SLC25A48 – Solute carrier family 25 member 48, Homo sapiens

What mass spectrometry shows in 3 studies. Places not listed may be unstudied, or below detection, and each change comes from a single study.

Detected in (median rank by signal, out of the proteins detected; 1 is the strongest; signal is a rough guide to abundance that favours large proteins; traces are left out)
- anterior lens capsule | no. 2900 of 5500 (1 study)
- HUVEC | no. 3500 of 6500 (1 study)
- colorectal tumor | no. 5800 of 10000 (1 study)